# Arabidopsis thaliana Calcium load-activated calcium channel (At5g06660) [AT5G06660]

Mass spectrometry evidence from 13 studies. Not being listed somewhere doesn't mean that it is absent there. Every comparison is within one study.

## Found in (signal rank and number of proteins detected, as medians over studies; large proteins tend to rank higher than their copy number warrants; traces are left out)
- root [no. 1100 of 7100 (4 studies, 860 to 2100)]
- shoot [no. 1100 of 6100 (2 studies, 870 to 1200)]
- rosette [no. 2300 of 4600 (2 studies, 2100 to 2500)]
- seedling [no. 2100 of 4000 (3 studies, 1300 to 2800)]
- whole plant [no. 3000 of 4900 (3 studies, 2400 to 6600)]

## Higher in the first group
- leaves of 28-day-old Arabidopsis thaliana plants; pNHP2 line vs wild type: 1.6× (n=3)
- shoots of 14-day-old Arabidopsis thaliana seedlings grown on MS Gelzan plates; proUBQ10::sfGFP-MfnG (OMY-producing) vs wild type: 2× (n=3)

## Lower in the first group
- Arabidopsis thaliana Col-0 plants; carbon starvation vs control with carbon: 2.8× (n=4)
- Arabidopsis thaliana Col-0 plants; nitrogen starvation vs control with nitrogen: 2.8× (n=4)
- Arabidopsis thaliana plants; nitrogen starvation vs control with nitrogen, in atg5 knockout: 36× (n=4)
- Arabidopsis thaliana plants; nitrogen starvation vs control with nitrogen, in atg7 knockout: 5.1× (n=4); this study has 2 more such comparisons

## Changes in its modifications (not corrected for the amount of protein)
- K88 ubiquitination (K-ε-GG) (AT5G06660): 10-day-old Arabidopsis thaliana seedlings; dexamethasone (10 µM, 6 h, VND7 induction) vs mock, in VND7-VP16-GR line: 2.3× higher (n=4)